Arabidopsis thaliana STT3A Dolichyl-diphosphooligosaccharide--protein glycosyltransferase subunit STT3A

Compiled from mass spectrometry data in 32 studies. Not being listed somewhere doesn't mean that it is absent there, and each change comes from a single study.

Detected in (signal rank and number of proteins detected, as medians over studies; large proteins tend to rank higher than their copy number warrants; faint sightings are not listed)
* mature pollen  rank 970 of 3700 (1 study)
* root  rank 1400 of 6600 (5 studies, 740 to 3400)
* cell suspension culture  rank 1400 of 4800 (1 study)
* seed  rank 2000 of 7800 (1 study)
* leaf epidermis  rank 1800 of 3700 (1 study)
* cultured cells  rank 2100 of 5100 (2 studies, 1400 to 2900)
* seedling  rank 2000 of 4200 (10 studies, middle half 1800 to 2500)
* leaf epidermis (Arabidopsis thaliana with Fusarium graminearum)  rank 1900 of 3600 (1 study)
* whole plant  rank 2200 of 4800 (4 studies, 1300 to 4900)
* leaf  rank 1900 of 3100 (3 studies, 1800 to 1900)
* dry seed  rank 1800 of 2800 (1 study)
* shoot  rank 2300 of 4100 (4 studies, 1900 to 3200)

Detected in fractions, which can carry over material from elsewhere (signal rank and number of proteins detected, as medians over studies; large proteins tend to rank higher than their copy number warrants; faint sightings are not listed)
* inflorescence, nuclei-enriched extract  rank 310 of 3200 (1 study)
* root, plasma membrane  rank 650 of 4800 (1 study)
* seed, polysomes  rank 1900 of 6400 (1 study)

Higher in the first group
* pNHP1 line vs wild type [leaves of 28-day-old Arabidopsis thaliana plants]: 1.5× (n=3)
* nitrogen starvation vs control with nitrogen [Arabidopsis thaliana Col-0 plants]: 2.3× (n=4)
* nitrogen starvation vs control with nitrogen, in atg5 knockout [Arabidopsis thaliana plants]: 2.5× (n=4)

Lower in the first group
* carbon starvation vs control with carbon [Arabidopsis thaliana Col-0 plants]: 1.6× (n=4)
* nitrogen starvation vs control with nitrogen, in atg7 knockout [Arabidopsis thaliana plants]: 2.9× (n=4)
* carbon starvation vs control with carbon, in atg8 nine-gene mutant [Arabidopsis thaliana plants]: 1.8× (n=4)
* nitrogen starvation vs control with nitrogen, in atg8 nine-gene mutant [Arabidopsis thaliana plants]: 1.6× (n=4)